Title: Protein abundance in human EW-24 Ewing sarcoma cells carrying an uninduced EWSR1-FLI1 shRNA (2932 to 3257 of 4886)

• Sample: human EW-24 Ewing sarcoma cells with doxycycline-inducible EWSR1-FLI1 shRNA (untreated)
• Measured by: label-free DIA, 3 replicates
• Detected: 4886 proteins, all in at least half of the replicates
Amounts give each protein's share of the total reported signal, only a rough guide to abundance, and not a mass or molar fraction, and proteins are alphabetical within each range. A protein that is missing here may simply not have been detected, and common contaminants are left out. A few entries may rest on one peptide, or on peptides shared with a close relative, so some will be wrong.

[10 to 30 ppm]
• AAMP Angio-associated migratory cell protein
• ACADSB Short/branched chain specific acyl-CoA dehydrogenase, mitochondrial
• ACOT8 Acyl-coenzyme A thioesterase 8
• ACOX2 Peroxisomal acyl-coenzyme A oxidase 2
• ACTR1B Beta-centractin
• ADPGK ADP-dependent glucokinase
• AGPAT5 1-acyl-sn-glycerol-3-phosphate acyltransferase epsilon
• AHCYL1 S-adenosylhomocysteine hydrolase-like protein 1
• ALDH5A1 Succinate-semialdehyde dehydrogenase, mitochondrial
• ALG2 Alpha-1,3/1,6-mannosyltransferase ALG2
• AMER2 APC membrane recruitment protein 2
• AP1S1 AP-1 complex subunit sigma-1A
• APOO MICOS complex subunit MIC26
• ARFGEF1 Brefeldin A-inhibited guanine nucleotide-exchange protein 1
• ARHGAP30 Rho GTPase-activating protein 30
• ARHGEF6 Rho guanine nucleotide exchange factor 6
• ARHGEF7 Rho guanine nucleotide exchange factor 7
• ARK2N Protein ARK2N
• ARL6IP5 PRA1 family protein 3
• ARL8A ADP-ribosylation factor-like protein 8A
• ARPP19 cAMP-regulated phosphoprotein 19
• ATAD3B ATPase family AAA domain-containing protein 3B
• ATG5 Autophagy protein 5
• ATP5ME ATP synthase F(0) complex subunit e, mitochondrial
• AZGP1 Zinc-alpha-2-glycoprotein
• BABAM1 BRISC and BRCA1-A complex member 1
• BACC1 BPTF-associated chromatin complex component 1
• BPNT2 Golgi-resident adenosine 3',5'-bisphosphate 3'-phosphatase
• BRD2 Bromodomain-containing protein 2
• BRD4 Bromodomain-containing protein 4
• BUD23 18S rRNA (guanine-N(7))-methyltransferase
• CAPG Macrophage-capping protein
• CASC3 Protein CASC3
• CASP7 Caspase-7
• CC2D1B Coiled-coil and C2 domain-containing protein 1B
• CCDC12 Coiled-coil domain-containing protein 12
• CCDC86 Coiled-coil domain-containing protein 86
• CCNK Cyclin-K
• CD163L1 Scavenger receptor cysteine-rich type 1 protein M160
• CDC123 Translation initiation factor eIF2 assembly protein
• CDC42BPA Serine/threonine-protein kinase MRCK alpha
• CDCA7L Cell division cycle-associated 7-like protein
• CDH11 Cadherin-11
• CDK11B Cyclin-dependent kinase 11B
• CDK12 Cyclin-dependent kinase 12
• CENPK Centromere protein K
• CENPV Centromere protein V
• CEPT1 Choline/ethanolaminephosphotransferase 1
• CFH Complement factor H
• CHAF1A Chromatin assembly factor 1 subunit A
• CHAF1B Chromatin assembly factor 1 subunit B
• CIAO1 Probable cytosolic iron-sulfur protein assembly protein CIAO1
• CLGN Calmegin
• CLPB Mitochondrial disaggregase
• CMAS N-acylneuraminate cytidylyltransferase
• CMTR1 Cap-specific mRNA (nucleoside-2'-O-)-methyltransferase 1
• CNKSR2 Connector enhancer of kinase suppressor of ras 2
• CNPY2 Protein canopy homolog 2
• COG8 Conserved oligomeric Golgi complex subunit 8
• COMMD8 COMM domain-containing protein 8
• CSRP3 Cysteine and glycine-rich protein 3
• CSTF2 Cleavage stimulation factor subunit 2
• CTH Cystathionine gamma-lyase
• CTSC Dipeptidyl peptidase 1
• CYP7B1 Cytochrome P450 7B1
• DCAF13 DDB1- and CUL4-associated factor 13
• DCK Deoxycytidine kinase
• DCLK1 Serine/threonine-protein kinase DCLK1
• DCP1A mRNA-decapping enzyme 1A
• DCUN1D5 DCN1-like protein 5
• DDAH2 Putative hydrolase DDAH2
• DDX41 Probable ATP-dependent RNA helicase DDX41
• DDX55 ATP-dependent RNA helicase DDX55
• DHFR Dihydrofolate reductase
• DHX57 Putative ATP-dependent RNA helicase DHX57
• DNAH9 Dynein axonemal heavy chain 9
• DNMT3A DNA (cytosine-5)-methyltransferase 3A
• DOCK1 Dedicator of cytokinesis protein 1
• DR1 Protein Dr1
• DRG2 Developmentally-regulated GTP-binding protein 2
• DUSP12 Dual specificity protein phosphatase 12
• DYNLL2 Dynein light chain 2, cytoplasmic
• ECSIT Evolutionarily conserved signaling intermediate in Toll pathway, mitochondrial
• EEFSEC Selenocysteine-specific elongation factor
• EIF2D Eukaryotic translation initiation factor 2D
• ELMO2 Engulfment and cell motility protein 2
• ELOVL5 Very long chain fatty acid elongase 5
• EMC2 ER membrane protein complex subunit 2
• EPHB1 Ephrin type-B receptor 1
• EXOC3 Exocyst complex component 3
• EXOC6B Exocyst complex component 6B
• EYA3 Protein phosphatase EYA3
• FADS1 Acyl-CoA (8-3)-desaturase
• FAHD1 Oxaloacetate tautomerase FAHD1, mitochondrial
• FAM50A Protein FAM50A
• FARP1 FERM, ARHGEF and pleckstrin domain-containing protein 1
• FBXL18 F-box/LRR-repeat protein 18
• FIP1L1 Pre-mRNA 3'-end-processing factor FIP1
• FMR1 Fragile X messenger ribonucleoprotein 1
• FOXK1 Forkhead box protein K1
• GATAD2A Transcriptional repressor p66-alpha
• GGA2 ADP-ribosylation factor-binding protein GGA2
• GGCX Vitamin K-dependent gamma-carboxylase
• GGPS1 Geranylgeranyl pyrophosphate synthase
• GKAP1 G kinase-anchoring protein 1
• GLMN Glomulin
• GLTP Glycolipid transfer protein
• GNG12 Guanine nucleotide-binding protein G(I)/G(S)/G(O) subunit gamma-12
• GNPDA2 Glucosamine-6-phosphate deaminase 2
• GOLT1B Vesicle transport protein GOT1B
• GOSR2 Golgi SNAP receptor complex member 2
• GPX1 Glutathione peroxidase 1
• GPX8 Probable glutathione peroxidase 8
• GSDME Gasdermin-E
• GTF2E1 General transcription factor IIE subunit 1
• GTF3C2 General transcription factor 3C polypeptide 2
• GTSE1 G2 and S phase-expressed protein 1
• GXYLT1 Glucoside xylosyltransferase 1
• GYG2 Glycogenin-2
• H6PD GDH/6PGL endoplasmic bifunctional protein
• HAS1 Hyaluronan synthase 1
• HEATR3 HEAT repeat-containing protein 3
• HEXA Beta-hexosaminidase subunit alpha
• HEXB Beta-hexosaminidase subunit beta
• HIF1AN Hypoxia-inducible factor 1-alpha inhibitor
• HMBS Porphobilinogen deaminase
• HOOK1 Protein Hook homolog 1
• HS2ST1 Heparan sulfate 2-O-sulfotransferase 1
• HSPG2 Basement membrane-specific heparan sulfate proteoglycan core protein
• HYPK Huntingtin-interacting protein K
• IDH3G Isocitrate dehydrogenase [NAD] subunit gamma, mitochondrial
• IGSF3 Immunoglobulin superfamily member 3
• IL1RAP Interleukin-1 receptor accessory protein
• INTS11 Integrator complex subunit 11
• IRF6 Interferon regulatory factor 6
• ISY1 Pre-mRNA-splicing factor ISY1 homolog
• ITPR3 Inositol 1,4,5-trisphosphate-gated calcium channel ITPR3
• IVNS1ABP Influenza virus NS1A-binding protein
• JCAD Junctional cadherin 5-associated protein
• KIF1A Kinesin-like protein KIF1A
• KIF4A Chromosome-associated kinesin KIF4A
• KRI1 Protein KRI1 homolog
• LACTB2 Endoribonuclease LACTB2
• LAMP2 Lysosome-associated membrane glycoprotein 2
• LAMTOR1 Ragulator complex protein LAMTOR1
• LIN7A Protein lin-7 homolog A
• LLPH Protein LLP homolog
• LMAN2L VIP36-like protein
• LNPEP Leucyl-cystinyl aminopeptidase
• LRWD1 Leucine-rich repeat and WD repeat-containing protein 1
• LSG1 Large subunit GTPase 1 homolog
• LTV1 Protein LTV1 homolog
• MADD MAP kinase-activating death domain protein
• MCM3AP Germinal-center associated nuclear protein
• MEN1 Menin
• MFAP1 Microfibrillar-associated protein 1
• MLH1 DNA mismatch repair protein Mlh1
• MORC2 ATPase MORC2
• MORC3 MORC family CW-type zinc finger protein 3
• MPEG1 Macrophage-expressed gene 1 protein
• MPP2 MAGUK p55 subfamily member 2
• MRPL12 Large ribosomal subunit protein bL12m
• MRPL20 Large ribosomal subunit protein bL20m
• MRPL40 Large ribosomal subunit protein mL40
• MRPL43 Large ribosomal subunit protein mL43
• MRPL47 Large ribosomal subunit protein uL29m
• MRPL48 Large ribosomal subunit protein mL48
• MRPS10 Small ribosomal subunit protein uS10m
• MRPS14 Small ribosomal subunit protein uS14m
• MRPS17 Small ribosomal subunit protein uS17m
• MRPS28 Small ribosomal subunit protein bS1m
• MRRF Ribosome-recycling factor, mitochondrial
• MSI2 RNA-binding protein Musashi homolog 2
• MT-ND5 NADH-ubiquinone oxidoreductase chain 5
• MYL6 Myosin light polypeptide 6
• MYLK Myosin light chain kinase, smooth muscle
• MYO1D Unconventional myosin-Id
• MYOF Myoferlin
• NAA10 N-alpha-acetyltransferase 10
• NAB2 NGFI-A-binding protein 2
• NACC1 Nucleus accumbens-associated protein 1
• NBAS NBAS subunit of NRZ tethering complex
• NCAM1 Neural cell adhesion molecule 1
• NCBP3 Nuclear cap-binding protein subunit 3
• NCKAP1L Nck-associated protein 1-like
• NDC1 Nucleoporin NDC1
• NDUFA2 NADH dehydrogenase [ubiquinone] 1 alpha subcomplex subunit 2
• NDUFS8 NADH dehydrogenase [ubiquinone] iron-sulfur protein 8, mitochondrial
• NECAP1 Adaptin ear-binding coat-associated protein 1
• NFIC Nuclear factor 1 C-type
• NFS1 Cysteine desulfurase
• NFYC Nuclear transcription factor Y subunit gamma
• NIN Ninein
• NME3 Nucleoside diphosphate kinase 3
• NME4 Nucleoside diphosphate kinase, mitochondrial
• NOP10 H/ACA ribonucleoprotein complex subunit 3
• NPTN Neuroplastin
• NT5DC2 5'-nucleotidase domain-containing protein 2
• NUBP2 Cytosolic Fe-S cluster assembly factor NUBP2
• NUDT2 Bis(5'-nucleosyl)-tetraphosphatase [asymmetrical]
• NUDT3 Diphosphoinositol polyphosphate phosphohydrolase 1
• NUP210 Nuclear pore membrane glycoprotein 210
• OGFOD1 Prolyl 3-hydroxylase OGFOD1
• PACSIN2 Protein kinase C and casein kinase substrate in neurons protein 2
• PAK4 Serine/threonine-protein kinase PAK 4
• PALB2 Partner and localizer of BRCA2
• PBDC1 Protein PBDC1
• PDK4 [Pyruvate dehydrogenase (acetyl-transferring)] kinase isozyme 4, mitochondrial
• PDYN Proenkephalin-B
• PECAM1 Platelet endothelial cell adhesion molecule
• PEF1 Peflin
• PELO Protein pelota homolog
• PEX14 Peroxisomal membrane protein PEX14
• PFDN4 Prefoldin subunit 4
• PGM2L1 Glucose 1,6-bisphosphate synthase
• PIBF1 Progesterone-induced-blocking factor 1
• PIK3R4 Phosphoinositide 3-kinase regulatory subunit 4
• PIN1 Peptidyl-prolyl cis-trans isomerase NIMA-interacting 1
• PKN1 Serine/threonine-protein kinase N1
• PLK1 Serine/threonine-protein kinase PLK1
• PNKP Bifunctional polynucleotide phosphatase/kinase
• PNPO Pyridoxine-5'-phosphate oxidase
• POLA2 DNA polymerase alpha subunit B
• POLR2G DNA-directed RNA polymerase II subunit RPB7
• PRC1 Protein regulator of cytokinesis 1
• PRIM1 DNA primase small subunit
• PRKAB1 5'-AMP-activated protein kinase subunit beta-1
• PRPSAP1 Phosphoribosyl pyrophosphate synthase-associated protein 1
• PRR36 Proline-rich protein 36
• PTPN2 Tyrosine-protein phosphatase non-receptor type 2
• PYGM Glycogen phosphorylase, muscle form
• RAB4A Ras-related protein Rab-4A
• RABGAP1L Rab GTPase-activating protein 1-like
• RANBP10 Ran-binding protein 10
• RANBP9 Ran-binding protein 9
• RAP2B Ras-related protein Rap-2b
• RCL1 RNA 3'-terminal phosphate cyclase-like protein
• REXO2 Oligoribonuclease, mitochondrial
• RIOK1 Serine/threonine-protein kinase RIO1
• RIOK2 Serine/threonine-protein kinase RIO2
• RNF2 E3 ubiquitin-protein ligase RING2
• RPE65 Retinoid isomerohydrolase
• RPL37 Large ribosomal subunit protein eL37
• RPS6KA3 Ribosomal protein S6 kinase alpha-3
• RPS6KA4 Ribosomal protein S6 kinase alpha-4
• RSF1 Remodeling and spacing factor 1
• RSRC2 Arginine/serine-rich coiled-coil protein 2
• RTF2 Replication termination factor 2
• SAMD4B Protein Smaug homolog 2
• SAP30BP SAP30-binding protein
• SARM1 NAD(+) hydrolase SARM1
• SBNO1 Protein strawberry notch homolog 1
• SCAF8 SR-related and CTD-associated factor 8
• SCARB1 Scavenger receptor class B member 1
• SCPEP1 Retinoid-inducible serine carboxypeptidase
• SDC2 Syndecan-2
• SDF4 45 kDa calcium-binding protein
• SENP3 Sentrin-specific protease 3
• SETD3 Actin-histidine N-methyltransferase
• SFSWAP Splicing factor, suppressor of white-apricot homolog
• SGPL1 Sphingosine-1-phosphate lyase 1
• SHTN1 Shootin-1
• SIRPA Tyrosine-protein phosphatase non-receptor type substrate 1
• SLAIN2 SLAIN motif-containing protein 2
• SLC12A7 Solute carrier family 12 member 7
• SLC1A5 Neutral amino acid transporter B(0)
• SLC25A1 Tricarboxylate transport protein, mitochondrial
• SLC25A10 Mitochondrial dicarboxylate carrier
• SLC30A7 Zinc transporter 7
• SLC4A1AP Kanadaptin
• SLC7A5 Large neutral amino acids transporter small subunit 1
• SMARCD2 SWI/SNF-related matrix-associated actin-dependent regulator of chromatin subfamily D member 2
• SMC5 Structural maintenance of chromosomes protein 5
• SOAT1 Sterol O-acyltransferase 1
• SPAG7 Sperm-associated antigen 7
• SPATA16 Spermatogenesis-associated protein 16
• SRP19 Signal recognition particle 19 kDa protein
• SRPK2 SRSF protein kinase 2
• STX6 Syntaxin-6
• STX8 Syntaxin-8
• SUDS3 Sin3 histone deacetylase corepressor complex component SDS3
• SUZ12 Polycomb protein SUZ12
• SYNJ2BP Synaptojanin-2-binding protein
• TAB1 TGF-beta-activated kinase 1 and MAP3K7-binding protein 1
• TBC1D13 TBC1 domain family member 13
• THBS1 Thrombospondin-1
• TIMM21 Mitochondrial import inner membrane translocase subunit Tim21
• TLN2 Talin-2
• TMED4 Transmembrane emp24 domain-containing protein 4
• TMEM126A Transmembrane protein 126A
• TMEM160 Transmembrane protein 160
• TMEM230 Transmembrane protein 230
• TMEM70 Transmembrane protein 70, mitochondrial
• TMUB1 Transmembrane and ubiquitin-like domain-containing protein 1
• TMX4 Thioredoxin-related transmembrane protein 4
• TONSL Tonsoku-like protein
• TP53RK EKC/KEOPS complex subunit TP53RK
• TRAFD1 TRAF-type zinc finger domain-containing protein 1
• TRAPPC3 Trafficking protein particle complex subunit 3
• TRAPPC4 Trafficking protein particle complex subunit 4
• TRAPPC8 Trafficking protein particle complex subunit 8
• TRIM24 Transcription intermediary factor 1-alpha
• TRIM5 Tripartite motif-containing protein 5
• TRMT2B tRNA (uracil-5-)-methyltransferase homolog B
• TRNT1 CCA tRNA nucleotidyltransferase 1, mitochondrial
• TTC27 Tetratricopeptide repeat protein 27
• TUBGCP2 Gamma-tubulin complex component 2
• TUT4 Terminal uridylyltransferase 4
• TXLNG Gamma-taxilin
• UBA5 Ubiquitin-like modifier-activating enzyme 5
• UBE2H Ubiquitin-conjugating enzyme E2 H
• UBE2R2 Ubiquitin-conjugating enzyme E2 R2
• UBQLN2 Ubiquilin-2
• UFSP2 Ufm1-specific protease 2
• UQCR10 Cytochrome b-c1 complex subunit 9
• UTP3 Something about silencing protein 10
• VPS28 Vacuolar protein sorting-associated protein 28 homolog
• VPS52 Vacuolar protein sorting-associated protein 52 homolog
• VPS53 Vacuolar protein sorting-associated protein 53 homolog
• VTI1A Vesicle transport through interaction with t-SNAREs homolog 1A
• WDR33 pre-mRNA 3' end processing protein WDR33
• XPNPEP3 Xaa-Pro aminopeptidase 3
• XRCC1 DNA repair protein XRCC1
• YAP1 Transcriptional coactivator YAP1
• ZC3H13 Zinc finger CCCH domain-containing protein 13
• ZNF444 Zinc finger protein 444